PA3598, CN hydrolase domain-containing protein, Pseudomonas aeruginosa

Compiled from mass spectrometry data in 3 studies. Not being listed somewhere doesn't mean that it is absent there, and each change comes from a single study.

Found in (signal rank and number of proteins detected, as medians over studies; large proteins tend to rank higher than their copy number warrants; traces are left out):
- cultured cells  #1700 of 3900 (2 studies, 1000 to 2400)
- cultured cells (Pseudomonas aeruginosa with Pseudomonas phage phiKZ)  #1900 of 2700 (1 study)

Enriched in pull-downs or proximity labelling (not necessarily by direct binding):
- 20 µM D3 probe enrichment vs DMSO, in streptavidin enrichments of D3 probe-labelled proteins from Pseudomonas aeruginosa PAO1 cells: 4-fold (n=4)
- 50 µM D3 probe enrichment vs DMSO, in streptavidin enrichments of D3 probe-labelled proteins from Pseudomonas aeruginosa PAO1 cells: 6.2-fold (n=4)
- 100 µM D3 probe enrichment vs DMSO, in streptavidin enrichments of D3 probe-labelled proteins from Pseudomonas aeruginosa PAO1 cells: 7.9-fold (n=4)
- 10 µM D3 probe enrichment vs DMSO, in streptavidin enrichments of D3 probe-labelled proteins from Pseudomonas aeruginosa PAO1 cells: 7.6-fold (n=4)